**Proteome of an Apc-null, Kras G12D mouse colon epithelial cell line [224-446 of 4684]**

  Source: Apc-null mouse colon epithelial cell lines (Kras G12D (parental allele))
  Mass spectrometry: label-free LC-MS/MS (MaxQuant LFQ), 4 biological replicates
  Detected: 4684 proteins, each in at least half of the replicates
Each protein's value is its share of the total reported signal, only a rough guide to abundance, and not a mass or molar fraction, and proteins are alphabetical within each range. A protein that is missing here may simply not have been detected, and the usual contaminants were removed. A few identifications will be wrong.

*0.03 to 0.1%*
Abce1 [P61222]; Acly [Q91V92]; Acot7 [Q91V12]; Actr3 [Q99JY9]; Adss2 [P46664]; Aldh18a1 [Q9Z110]; Aldh2 [P47738]; Alyref/Alyref2 [O08583]; Anxa4 [P97429]; Arpc1b [Q9WV32]; Arpc4 [P59999]; Atp1a1 [Q8VDN2]; Atp2a2 [O55143]; Atp5po [Q9DB20]; Basp1 [Q91XV3]; Btf3 [Q64152]; Calm3/Calm2/Calm1 [P0DP28].
Calu [O35887]; Capg [P24452]; Capn2 [O08529]; Caprin1 [Q60865]; Capza2 [P47754]; Capzb [P47757]; Cast [P51125]; Cdh1 [P09803]; Cdk1 [P11440]; Ckap5 [A2AGT5]; Cnn3 [Q9DAW9]; Copa [Q8CIE6]; Cops7b [Q8BV13]; Coro1c [Q9WUM4]; Cs [Q9CZU6]; Cstb [Q62426]; Ctps1 [P70698].
Cttn [Q60598]; Ddb1 [Q3U1J4]; Ddx39a [Q8VDW0]; Ddx6 [P54823]; Dhx15 [O35286]; Dnaja2 [Q9QYJ0]; Dpp3 [Q99KK7]; Dstn [Q9R0P5]; Eftud2 [O08810]; Eif1 [P48024]; Eif2s1 [Q6ZWX6]; Eif2s2 [Q99L45]; Eif3c [Q8R1B4]; Eif3e [P60229]; Eif3g [Q9Z1D1]; Eif3l [Q8QZY1]; Eif4a3 [Q91VC3].
Eif4b [Q8BGD9]; Eif5 [P59325]; Eif6 [O55135]; Elavl1 [P70372]; Eppk1 [Q8R0W0]; Esd [Q9R0P3]; Etf1 [Q8BWY3]; Fkbp4 [P30416]; G3bp1 [P97855]; G6pdx [Q00612]; Ganab [Q8BHN3]; Gap43 [P06837]; Gars1 [Q9CZD3]; Gmps [Q3THK7]; Got1 [P05201]; Gpd2 [Q64521]; Gpi [P06745].
Gsr [P47791]; Gsto1 [O09131]; Gstp1 [P19157]; H1-1 [P43275]; H1-2 [P15864]; Hadha [Q8BMS1]; Hdgf [P51859]; Hdlbp [Q8VDJ3]; Hint1 [P70349]; Hmgb1 [P63158]; Hnrnpc [Q9Z204]; Hnrnpd [Q60668]; Hnrnpf [Q9Z2X1]; Hnrnpl [Q8R081]; Hnrnpm [Q9D0E1]; Hprt1 [P00493]; Hyou1 [Q9JKR6].
Iars1 [Q8BU30]; Idh3a [Q9D6R2]; Ipo5 [Q8BKC5]; Ipo7 [Q9EPL8]; Itga3 [Q62470]; Itgb4 [A2A863]; Jup [Q02257]; Khsrp [Q3U0V1]; Lap3 [Q9CPY7]; Lars1 [Q8BMJ2]; Lasp1 [Q61792]; Lgals3 [P16110]; Lrpprc [Q6PB66]; Map1b [P14873]; Mapre1 [Q61166]; Mars1 [Q68FL6]; Matr3 [Q8K310].
Mcm3 [P25206]; Mcm5 [P49718]; Mdh1 [P14152]; Mthfd1 [Q922D8]; Myo1c [Q9WTI7]; Naca [Q60817]; Nap1l1 [P28656]; Nars1 [Q8BP47]; Nasp [Q99MD9]; Nedd4 [P46935]; Niban2 [Q8R1F1]; Nme1 [P15532]; Nop56 [Q9D6Z1]; Npepps [Q11011]; Nsfl1c [Q9CZ44]; Nsun2 [Q1HFZ0]; Nudc [O35685].
Numa1 [E9Q7G0]; Nup93 [Q8BJ71]; Ola1 [Q9CZ30]; Park7 [Q99LX0]; Pcbp1 [P60335]; Pcbp2 [Q61990]; Pcna [P17918]; Pdcd6ip [Q9WU78]; Pdia4 [P08003]; Pdlim1 [O70400]; Pgls [Q9CQ60]; Phb1 [P67778]; Phb2 [O35129]; Ppa1 [Q9D819]; Ppid [Q9CR16]; Prdx5 [P99029]; Prdx6 [O08709].
Prep [Q9QUR6]; Prmt1 [Q9JIF0]; Prpf19 [Q99KP6]; Prpf8 [Q99PV0]; Psma5 [Q9Z2U1]; Psma6 [Q9QUM9]; Psma7 [Q9Z2U0]; Psmc1 [P62192]; Psmc2 [P46471]; Psmc6 [P62334]; Psmd1 [Q3TXS7]; Psmd11 [Q8BG32]; Psmd13 [Q9WVJ2]; Ptges3 [Q9R0Q7]; Ptgs2 [Q05769]; Qars1 [Q8BML9]; Rab2a/Rab2b [P53994].
Rab6a/Rab6b [P35279]; Rbmxl1/Rbmx [Q91VM5]; Rcc2 [Q8BK67]; Rpl10/Rpl10l [Q6ZWV3]; Rpl11 [Q9CXW4]; Rpl13a [P19253]; Rpl14 [Q9CR57]; Rpl15 [Q9CZM2]; Rpl18a [P62717]; Rpl19 [P84099]; Rpl21 [O09167]; Rpl24 [Q8BP67]; Rpl26 [P61255]; Rpl27a [P14115]; Rpl28 [P41105]; Rpl30 [P62889]; Rpl31 [P62900].
Rpl35a [O55142]; Rpl9 [P51410]; Rpn1 [Q91YQ5]; Rpn2 [Q9DBG6]; Rps10 [P63325]; Rps12 [P63323]; Rps15a [P62245]; Rps20 [P60867]; Rps23 [P62267]; Rps26 [P62855]; Rps28 [P62858]; Rrbp1 [Q99PL5]; Ruvbl1 [P60122]; Ruvbl2 [Q9WTM5]; S100a10 [P08207]; S100a11 [P50543]; Sec31a [Q3UPL0].
Septin11 [Q8C1B7]; Septin7 [O55131]; Serbp1 [Q9CY58]; Serpinb5 [P70124]; Sf3b1 [Q99NB9]; Sf3b3 [Q921M3]; Sfn [O70456]; Sfpq [Q8VIJ6]; Shmt2 [Q9CZN7]; Slc25a4 [P48962]; Slc3a2 [P10852]; Smarca5 [Q91ZW3]; Smc2 [Q8CG48]; Snd1 [Q78PY7]; Snrnp200 [Q6P4T2]; Srrm2 [Q8BTI8]; Srsf1 [Q6PDM2].
Srsf3 [P84104]; Ssb [P32067]; St13 [Q99L47]; Tardbp [Q921F2]; Tfrc [Q62351]; Thbs1 [P35441]; Tjp2 [Q9Z0U1]; Tpm3 [P21107]; Tpr [F6ZDS4]; Trim28 [Q62318]; Tubb6 [Q922F4]; Txndc5 [Q91W90]; Txnrd1 [Q9JMH6]; Usp14 [Q9JMA1]; Vdac2 [Q60930]; Vim [P20152]; Vps35 [Q9EQH3].
Xpo1 [Q6P5F9]; Znf143 [O70230].